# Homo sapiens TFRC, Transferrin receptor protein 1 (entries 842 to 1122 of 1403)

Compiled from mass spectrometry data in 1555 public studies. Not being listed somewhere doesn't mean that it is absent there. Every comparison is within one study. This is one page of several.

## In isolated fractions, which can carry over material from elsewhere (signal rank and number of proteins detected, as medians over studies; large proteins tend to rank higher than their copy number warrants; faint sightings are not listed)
• K562 cells, lysosomal insoluble fraction | #43 of 3600 (1 study)
• AMO-1 cells, cell surface | #38 of 2600 (3 studies, 23 to 170)
• PC-3 cells, membranes | #55 of 4600 (1 study)
• MM.1S cells, cell surface | #46 of 2900 (1 study)
• Caco-2 cells, membranes | #45 of 2600 (1 study)
• pancreatic cancer cell lines, culture medium | #52 of 2900 (2 studies, 33 to 72)
• bone marrow, extracellular vesicles | #30 of 950 (1 study)
• MIA PaCa-2 cells, culture medium | #51 of 2500 (3 studies, 45 to 170)
• ARPE-19 cells, late endosomes | #50 of 2400 (1 study)
• SK-BR-3 cells, membranes | #51 of 2500 (1 study)
• A3.01 cells, extracellular vesicles | #29 of 770 (1 study)
• K562 cells, mitochondria insoluble fraction | #58 of 2700 (1 study)
• Huh7 cells, cytoplasm | #87 of 5700 (1 study)
• HL-60 cells, SMA-resistant membranes | #43 of 1400 (1 study)
• fibroblasts, organelles (Homo sapiens with Murine respirovirus) | #95 of 6700 (1 study)
• fibroblasts, organelles | #95 of 6700 (1 study)
• A549 cells, late endosomes (Homo sapiens with Influenza A virus) | #99 of 7200 (1 study)
• HepG2 cells, mitochondria | #49 of 1700 (1 study)
• NCI-H358 cells in decellularized lung scaffold, extracellular matrix extract (Homo sapiens with Rattus norvegicus) | #68 of 3000 (1 study)
• C91/PL cells, virions (Homo sapiens with Human T-lymphotropic virus 1) | #57 of 2100 (1 study)
• JEG-3 cells, extracellular vesicles | #51 of 1600 (1 study)
• PANC-1 cells, extracellular vesicles | #66 of 2500 (1 study)
• Ewing sarcoma xenograft tumors, plasma membrane (Homo sapiens with Mus musculus) | #63 of 1800 (1 study)
• A431 cells, culture medium | #50 of 1100 (1 study)
• SHEP21N cells, membranes | #85 of 3200 (1 study)
• MRC-5 cells, membranes | #81 of 2800 (1 study)
• SupT1 cells, virions (Homo sapiens with Human immunodeficiency virus 1) | #30 of 370 (1 study)
• HEK293T cells, microsomes | #120 of 6400 (1 study)
• THP-1 cells, cell surface | #37 of 540 (1 study)
• H69AR cells, membranes | #46 of 830 (1 study)
• K562 cells, extracellular vesicles | #67 of 1700 (2 studies, 38 to 96)
• MIA PaCa-2 cells, membranes | #77 of 2300 (1 study)
• SK-N-AS cells, plasma membrane | #110 of 4400 (1 study)
• OMM2.5 cells, extracellular vesicles | #68 of 1600 (1 study)
• colorectal cancer cell lines, culture medium | #110 of 4100 (1 study)
• HCT116 cells, membranes | #96 of 3100 (2 studies, 77 to 120)
• NCCIT cells, membranes | #100 of 3400 (1 study)
• SH-SY5Y cells, extracellular neuromelanin-like granules | #79 of 1900 (1 study)
• HCC4018 cells, culture medium | #70 of 1500 (1 study)
• virions (Zaire ebolavirus with Homo sapiens) | #110 of 3300 (1 study)
• OVCAR-8 cells, cell surface | #68 of 1300 (1 study)
• pancreatic cancer cell lines, nucleus | #100 of 2800 (1 study)
• YTS-1 cells, extracellular vesicles | #39 of 410 (1 study)
• myoblasts, membranes | #110 of 3000 (1 study)
• HEK293T cells, extracellular vesicles | #97 of 2300 (4 studies, 3 to 160)
• NCI-H2081 cells, culture medium | #76 of 1400 (1 study)
• U2OS cells, mitochondrial membranes | #120 of 3600 (1 study)
• NB-EBC1 cells, plasma membrane | #150 of 5000 (1 study)
• glioblastoma cells, culture medium | #100 of 2300 (1 study)
• HCT116 cells, culture medium | #110 of 2500 (1 study)
• HNSCC cell lines, culture medium | #120 of 3000 (1 study)
• NCI-H358 tumoroids, extracellular matrix extract | #110 of 2500 (1 study)
• trophectoderm stem cells, nanovesicles | #100 of 2100 (1 study)
• 1411H cells, culture medium | #72 of 990 (1 study)
• 786-O cells, extracellular vesicles | #63 of 690 (1 study)
• glioblastoma cells, mitochondria-associated membranes | #210 of 7500 (1 study)
• KG-1a cells, SMA-resistant membranes | #130 of 2700 (1 study)
• BxPC-3 cells, extracellular vesicles (Homo sapiens with Rattus norvegicus) | #79 of 960 (1 study)
• LS1034 cells, culture medium | #190 of 5700 (1 study)
• neuroblastoma xenograft, plasma membrane | #170 of 4300 (1 study)
• KM12L4a cells, culture medium | #140 of 2700 (1 study)
• MCF-7 cells, extracellular vesicles | #120 of 2000 (4 studies, 16 to 270)
• 16HBE14o- cells, microvesicles | #160 of 3800 (1 study)
• HEK293T cells, REEP5-positive ER membrane vesicles | #160 of 3700 (1 study)
• Expi293F cells, extracellular vesicles | #150 of 2900 (1 study)
• lung cancer cell lines, culture medium | #180 of 4100 (1 study)
• vascular smooth muscle cells, extracellular vesicles | #170 of 3900 (1 study)
• myeloma plasma cells, cell surface | #120 of 2000 (1 study)
• CD14+ monocytes, cell surface | #62 of 500 (1 study)
• HEK293T cells, lysosomes | #150 of 2700 (1 study)
• cerebral cortex, microvessels | #230 of 6100 (1 study)
• cancer-associated fibroblasts, culture medium | #190 of 4100 (1 study)
• MDA-MB-231 cells, extracellular vesicles | #110 of 1500 (8 studies, middle half 85 to 140)
• MDA-MB-231 cells, sheddome supernatant | #130 of 2100 (1 study)
• 16HBE14o- cells, microvesicles (Homo sapiens with Mycobacteroides abscessus) | #200 of 4500 (1 study)
• MIHA cells, extracellular vesicles | #130 of 1800 (1 study)
• HCT116 cells, nucleus | #200 of 4100 (2 studies, 160 to 230)
• Jurkat cells, SMA-resistant membranes | #120 of 1500 (1 study)
• HCT116 cells, mitochondria | #160 of 2700 (1 study)
• Kelly cells, plasma membrane | #180 of 3400 (1 study)
• SH-SY5Y cells, mitochondria | #170 of 3000 (1 study)
• CD138+ myeloma plasma cells, cell surface | #61 of 330 (1 study)
• K562 cells, NP-40-soluble fraction | #250 of 5400 (1 study)
• H1703 cells, culture medium | #110 of 1100 (1 study)
• SiHa cells, cytoplasm | #160 of 2200 (1 study)
• IMR-90 cells, lysosomes | #120 of 1300 (1 study)
• HS-5 cells, culture medium | #150 of 1900 (1 study)
• SH-SY5Y cells, cell surface | #170 of 2300 (1 study)
• PC-3 cells, extracellular vesicles | #110 of 1000 (3 studies, 25 to 170)
• HUVEC, extracellular matrix deposit | #140 of 1700 (1 study)
• K562 cells, SMA-resistant membranes | #94 of 710 (1 study)
• U2OS cells, mitochondria | #160 of 2100 (1 study)
• PANC-1 cells, culture medium | #160 of 2000 (2 studies, 110 to 220)
• SH-SY5Y cells, plasma membrane | #250 of 4600 (1 study)
• MEG-01 cells, secretome | #180 of 2300 (1 study)
• BxPC-3 cells, extracellular vesicles | #230 of 3600 (2 studies, 69 to 390)
• LNCaP cells, extracellular vesicles | #240 of 3800 (1 study)
• CD4+ T cells, extracellular vesicles | #120 of 1000 (1 study)
• MDA-MB-231 cells, culture medium | #200 of 2500 (2 studies, 130 to 260)
• MOLM-13 cells, mitochondria | #180 of 2100 (1 study)
• N/TERT keratinocytes, cell surface | #210 of 2800 (1 study)
• A549 cells, culture medium | #220 of 2900 (2 studies, 200 to 230)
• IGR37 cells, insoluble secretome fraction | #83 of 420 (1 study)
• IMR-90 cells, soluble fraction | #340 of 7100 (1 study)
• blood plasma, extracellular vesicles | #120 of 830 (5 studies, 43 to 270)
• SW480 cells, culture medium | #300 of 5100 (1 study)
• MHCCLM3 cells, extracellular vesicles | #160 of 1500 (1 study)
• kidney organoids, cell surface | #78 of 350 (1 study)
• RT4 cells, amyloid fraction | #150 of 1300 (1 study)
• IMR-90 cells, insoluble fraction | #360 of 7300 (1 study)
• trophectoderm stem cells, cell surface | #130 of 1000 (1 study)
• placenta, culture medium | #94 of 490 (1 study)
• 16HBE14o- cells, extracellular vesicles | #120 of 830 (1 study)
• MCF-7 cells, culture medium | #100 of 580 (1 study)
• cerebrospinal fluid, bead-enriched fraction | #170 of 1500 (1 study)
• HEK293T cells, gel filtration complex fractions | #170 of 1500 (1 study)
• ARPE-19 cells, extracellular vesicles | #180 of 1700 (1 study)
• MDA-MB-231 cells, cell surface | #94 of 450 (1 study)
• breast cancer cell lines, culture medium | #170 of 1500 (1 study)
• retinal pigment epithelium, mitochondria-enriched fraction | #290 of 4100 (1 study)
• fibroblasts, culture medium | #170 of 1300 (1 study)
• virions (Human betaherpesvirus 5 with Homo sapiens) | #220 of 2300 (2 studies)
• blood plasma, extracellular vesicles (Homo sapiens with Leishmania infantum) | #82 of 300 (1 study)
• Caco-2 cells, culture medium | #210 of 2000 (1 study)
• breast cancer bone metastatic cells, Dact1 condensates | #160 of 1100 (1 study)
• trophectoderm stem cells, extracellular vesicles | #230 of 2300 (1 study)
• K562 cells, mitochondria | #280 of 3100 (1 study)
• primary NK cells, extracellular vesicles | #210 of 1700 (1 study)
• HCT116 cells, cytoplasm | #280 of 3000 (2 studies, 120 to 440)
• foreskin fibroblasts, cytoplasm | #400 of 5900 (1 study)
• IMR-5 cells, plasma membrane | #350 of 4500 (1 study)
• LN-308 cells, culture medium | #170 of 1100 (1 study)
• prostate cancer cells, culture medium | #320 of 3600 (2 studies, 250 to 390)
• H522 cells, culture medium | #190 of 1300 (1 study)
• Jurkat cells, extracellular vesicles | #300 of 3100 (2 studies, 280 to 320)
• blood serum, depleted of abundant proteins | #180 of 1100 (5 studies, 120 to 260)
• SK-MEL-147 cells, extracellular vesicles | #120 of 500 (1 study)
• NBL-S cells, plasma membrane | #390 of 4800 (1 study)
• MDA-MB-231 cells, membranes | #370 of 4300 (1 study)
• carotid atherosclerotic plaque, extracellular vesicles | #180 of 980 (2 studies, 160 to 190)
• brain microvessels, microvessels | #230 of 1600 (1 study)
• apoptotic bodies, extracellular vesicles | #280 of 2200 (1 study)
• breast fibroblasts, extracellular vesicles | #250 of 1900 (1 study)
• H1975 cells, culture medium | #200 of 1200 (1 study)
• fibroblasts, mitochondria | #290 of 2300 (1 study)
• K562 cells, mitochondria soluble fraction | #280 of 2200 (1 study)
• LAPC-4 cells, extracellular vesicles | #460 of 5600 (1 study)
• MHCC97L cells, extracellular vesicles | #230 of 1500 (1 study)
• HCT116 cells, extracellular vesicles | #150 of 630 (1 study)
• colorectal cancer organoids, culture medium | #380 of 3700 (1 study)
• MCF7 cells, membrane and organelle fraction | #270 of 1800 (1 study)
• blood plasma, depleted of abundant proteins | #180 of 760 (15 studies, middle half 140 to 240)
• MHCC97L cells, culture medium | #210 of 1100 (1 study)
• placenta, extracellular matrix | #220 of 1100 (1 study)
• fibroblasts, nucleus | #540 of 6600 (1 study)
• U2OS cells, mitochondria-enriched membranes | #420 of 3900 (1 study)
• induced pluripotent stem cells, mitochondria-enriched membranes | #380 of 3300 (1 study)
• BEAS-2B cells, cytoplasm | #420 of 3800 (1 study)
• fibroblasts, nucleus (Homo sapiens with Murine respirovirus) | #560 of 6600 (1 study)
• SK-OV-3 cells, extracellular vesicles | #230 of 1200 (1 study)
• ascites, extracellular vesicles | #380 of 2900 (1 study)
• bronchoalveolar lavage fluid, depleted of abundant proteins | #280 of 1700 (1 study)
• THP-1 macrophages, culture medium | #200 of 820 (2 studies, 110 to 290)
• HEK293 cells, mitochondria | #390 of 3100 (6 studies, 60 to 610)
• NLF cells, plasma membrane | #460 of 4300 (1 study)
• cardiac progenitor cells, extracellular vesicles | #260 of 1300 (1 study)
• H1650 cells, culture medium | #190 of 730 (1 study)
• aortic valve, extracellular vesicles | #220 of 900 (1 study)
• U2OS cells, nucleus | #400 of 3100 (1 study)
• regulatory T cells, extracellular vesicles | #210 of 840 (1 study)
• adipocytes, extracellular vesicles | #230 of 920 (1 study)
• adipocytes, mitochondria | #340 of 2000 (1 study)
• skin, amyloid fibril extract | #330 of 1900 (1 study)
• monocyte-derived macrophages, culture medium | #240 of 930 (1 study)
• angular gyrus, sarkosyl-insoluble fraction | #670 of 7500 (1 study)
• MCF10A cells, extracellular vesicles | #250 of 1000 (1 study)
• MT-2 cells, culture medium (Homo sapiens with human T-lymphotropic virus 1) | #230 of 830 (1 study)
• DOK cells, migrasomes | #390 of 2300 (1 study)
• SW1573 cells, culture medium | #270 of 970 (1 study)
• iPSC-derived astrocytes, extracellular vesicles | #450 of 2700 (1 study)
• keratinocytes, culture medium | #360 of 1600 (1 study)
• Huh7 cells, culture medium | #340 of 1400 (1 study)
• HAP1 cells, mitochondria | #480 of 2700 (1 study)
• HBEC34-KT cells, culture medium | #340 of 1400 (1 study)
• PLB-985 cells, extracellular vesicles | #370 of 1500 (1 study)
• BLaER1 cells, chromatin | #660 of 4800 (1 study)
• HEK293 cells, culture medium | #340 of 1300 (1 study)
• lung, extracellular vesicles | #420 of 1800 (1 study)
• PLB-985 cells, extracellular vesicles (Homo sapiens with Aspergillus fumigatus) | #390 of 1500 (1 study)
• HEK293T cells, FUS droplets | #480 of 2400 (1 study)
• HUVEC, culture medium | #560 of 3100 (1 study)
• mesenchymal stromal cells, extracellular vesicles | #470 of 2200 (1 study)
• HEK293 cells, soluble fraction | #670 of 4300 (1 study)
• RPE1 cells, chromatin | #710 of 4600 (1 study)
• C-33 A cells, cytoplasm | #510 of 2300 (1 study)
• retina, lysis buffer extract | #710 of 4400 (1 study)
• iPSC-derived astrocytes, extracellular vesicles (Homo sapiens with JC polyomavirus) | #680 of 3600 (1 study)
• umbilical vein endothelial cells, mitochondria | #620 of 2900 (1 study)
• umbilical vein endothelial cells, mitochondria (Homo sapiens with Acinetobacter baumannii) | #610 of 2600 (1 study)
• pancreatic ductal adenocarcinoma cells, secretome | #680 of 3100 (1 study)
• engineered vascular tissue, soluble extract | #1100 of 8100 (1 study)
• HEK293T cells, mitochondria | #670 of 2800 (2 studies, 530 to 800)
• HEK293F cells, microsomes | #750 of 3500 (1 study)
• ASC52telo cells, extracellular vesicles | #770 of 3700 (1 study)
• RPE1 cells, DNA-protein cross-links | #600 of 2200 (1 study)
• NGP cells, plasma membrane | #970 of 5500 (1 study)
• HEK293 cells, nucleoplasm | #850 of 4000 (1 study)
• BxPC-3 cells, culture medium | #710 of 2600 (1 study)
• fibroblasts, mitochondria-enriched membranes | #790 of 3100 (1 study)
• MDA-MB-231 cells, cytosol | #940 of 4200 (1 study)
• engineered vascular tissue, ECM-enriched extract (guanidine) | #1300 of 7800 (1 study)
• liver, microsomes | #960 of 3800 (1 study)
• retina, RIPA buffer extract | #1000 of 4600 (1 study)
• naive pluripotent stem cells, chromatin | #1200 of 5600 (1 study)
• MDA-MB-231 cells, nucleus | #1100 of 4600 (1 study)
• cerebral cortex, synaptoneurosomes | #1100 of 5400 (1 study)
• foreskin fibroblasts, nucleus | #1000 of 4500 (1 study)
• BEAS-2B cells, nucleus | #1000 of 3600 (1 study)
• Huh7 cells, nucleus | #1200 of 4200 (1 study)
• spinal cord, synaptoneurosomes | #1500 of 5500 (1 study)

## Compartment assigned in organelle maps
• cytoplasm (UniProt gives cell membrane and melanosome) | MRC-5 cells, fibroblasts, HCT116 cells
• Golgi apparatus, including endosome and lysosome (UniProt gives cell membrane and melanosome) | HCC827 cells, MCF7 cells, NCI-H322 cells, U251 cells

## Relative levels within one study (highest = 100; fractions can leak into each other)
• kidney cancer cell lines 100, pleura cancer cell lines 100, central nervous system cancer cell lines 96, soft tissue cancer cell lines 96, down to haematopoietic and lymphoid cancer cell lines 36
• hCMEC/D3 cells plasma membrane 100, hCMEC/D3 cells crude membranes 69, HBMEC/ciB cells plasma membrane 24, HBMEC/ciB cells crude membranes 18
• T47D cells 100, BT-20 cells 52, HCC38 cells 50, HCC1143 cells 46, down to HCC1419 cells 29
• HCC2157 cells 100, BT-549 cells 86, MDA-MB-453 cells 66, HCC1937 cells 62, down to SUM185PE cells 35
• induced pluripotent stem cells 100, cortical neurons 31, neural progenitor cells 30
• hepatic stellate cells 100, liver sinusoidal endothelial cells 7, Kupffer cells 6, hepatocytes 5
• foreskin fibroblasts 100, embryoid bodies 52, induced pluripotent stem cells 38
• HT-29 cells 100, RKO cells 62, induced pluripotent stem cells 23
• foreskin fibroblasts 100, embryoid bodies 55, embryonic stem cells 44
• foreskin fibroblasts 100, embryoid bodies 87, embryonic stem cells 54
• TOM-1 cells cell surface 100, SUP-B15 cells cell surface 70, EBV B lymphoblastoid cells cell surface 63, REH cells cell surface 54, down to KOPN-8 cells cell surface 23
• T47D cells 100, HCC1937 cells 69, BT-20 cells 34, MCF7 cells 23, down to MDA-MB-415 cells 20
• UT-7 cells 100, SET-2 cells 32, ME-1 cells 20, PLB-985 cells 14, down to SKM-1 cells 4
• SK-MEL-1 cells 100, SK-MEL-3 cells 33, SH-4 cells 29, RPMI-7951 cells 27, down to G-361 cells 6
• RPMI-8402 cells 100, HPB-ALL cells 79, CCRF-CEM cells 72, ALL-SIL cells 72, down to COG-LL-394h cells 16
• SU.86.86 cells 100, COR-L24 cells 66, KYSE-270 cells 51, TT cells 27
• PL45 cells 100, Hs 766T cells 98, MIA PaCa-2 cells 64, AsPC-1 cells 36
• foreskin fibroblasts 100, 2102Ep cells 75, embryonic stem cells 29
• MKN cells 100, NUGC cells 88, HFE cells 46
• CAL-33 cells 100, Jurkat cells 60, SK-N-AS cells 59, HEK293T cells 37
• HCT116 cells 100, U2OS cells 92, RPE1 cells 54, HEK293T cells 34
• HuH-1 cells 100, PLC/PRF/5 cells 94, Huh7 cells 72, PH5CH hepatocytes 70, down to SNU-182 cells 25
• A431 cells 100, Jurkat cells 93, BLM cells 82, K562 cells 75, down to MCF7 cells 36
• PANC-1 cells 100, HPAC cells 40, SW1990 cells 25, MIA PaCa-2 cells 23, down to Panc 10.05 cells 17
• GAMG cells 100, A549 cells 85, K562 cells 76, MCF7 cells 70, down to HEK293 cells 17
• HuH-1 cells 100, PLC/PRF/5 cells 94, PH5CM-LTb1 cells 77, Huh7 cells 72, down to SNU-182 cells 25
• NCI-H1437 cells culture medium 100, NCI-H1975 cells culture medium 66, NCI-H23 cells culture medium 47
• fractions of blood plasma: depleted of abundant proteins 100, extracellular vesicles 54, whole 32
• GIN28 cells 100, GIN31 cells 49, GIN8 cells 46, astrocytes 46
• GIN28 cells membranes 100, GIN8 cells membranes 46, GIN31 cells membranes 44, astrocytes membranes 33
• bone marrow reticulocytes 100, reticulocytes 1
• MOLM-16 cells 100, K562 cells 51, NOMO-1 cells 48
• BT-549 cells 100, MDA-MB-231 cells 90, MCF10A cells 10
• distal colon 100, proximal colon 72, terminal ileum 39
• fractions of HEK293T cells: REEP5-positive ER membrane vesicles 100, microsomes 94, whole 22
• fractions of HEK293T cells: microsomes 100, SEC61b-positive ER membrane vesicles 64, whole 34
• fractions of MDA-MB-231 cells: large extracellular vesicles 100, motile vesicles 58, blebbisomes 54, small extracellular vesicles 23

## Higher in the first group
• human 22Rv1 prostate cancer cells | long-term zinc treatment vs untreated | 6.9x (n=3)
• human 22Rv1 prostate cancer cells vs human RWPE-1 benign prostate epithelial cells | 22Rv1 prostate cancer cells vs benign RWPE-1 cells, both in MEM | 4.4x (n=3)
• human A375 melanoma cells | auranofin vs untreated control | 1.7x (n=3)
• human A375 melanoma cells | riboflavin-deficient vs 1 µM riboflavin medium, 144 h | 2.4x (n=5)
• human A375 melanoma cells | CR-1-31-B (10 nM, 36 h) vs DMSO | 1.9x (n=4)
• BRAF-inhibitor-resistant human A375R melanoma cells selected with PLX4032 | CR-1-31-B (10 nM, 36 h) vs DMSO | 1.7x (n=4)
• adrenal gland tissue from children | adrenocortical tumour vs normal adrenal tissue | 1.6x (n=32)
• amniotic fluid supernatant from human fetal pregnancies | myelomeningocele vs healthy fetuses | 1.6x (n=18)
• primary B cells isolated from human peripheral blood and cultured | EBV infection (2 days) vs uninfected | 3.3x (n=3)
• primary B cells isolated from human peripheral blood and cultured | EBV infection (4 days) vs uninfected | 5.8x (n=3)
• primary B cells isolated from human peripheral blood and cultured | EBV infection (7 days) vs uninfected | 6x (n=3)
• primary B cells isolated from human peripheral blood and cultured | EBV infection (14 days) vs uninfected | 7x (n=3)
• primary B cells isolated from human peripheral blood and cultured | EBV infection (28 days) vs uninfected | 8.3x (n=3)
• human BEAS-2B bronchial epithelial cells | 2.5 µM CdCl2 (24 h) vs untreated | 4.9x (n=6)
• human BEAS-2B bronchial epithelial cells | 5 µM CdCl2 (24 h) vs untreated | 4.4x (n=6)
• immunodepleted blood plasma of adult volunteers in a typhoid challenge study | wild-type toxigenic S. Typhi infection at diagnosis vs baseline before infection | 2.9x (n=10)
• immunodepleted blood plasma of adult volunteers in a typhoid challenge study | toxin-negative S. Typhi infection at diagnosis vs baseline before infection | 3.7x (n=10)
• human bone marrow-derived mesenchymal stromal cells expanded in culture | adipogenic differentiation (14 days) vs undifferentiated | 1.9x (n=5)
• human bone marrow reticulocytes vs human circulating reticulocytes isolated from peripheral blood | bone marrow (immature) reticulocytes vs circulating reticulocytes | 390x (n=4)
• human BT-549 breast cancer cells vs human MCF-10A breast epithelial cells | BT-549 triple-negative breast cancer cells vs non-tumorigenic MCF-10A cells | 10x (n=9)
• human C3A hepatocellular carcinoma cells | 3D culture vs 2D culture | 2.6x (n=3)
• human CD4+ T cells isolated from peripheral blood | anti-CD3/CD28 activation (12 h) vs unstimulated | 52x (n=3)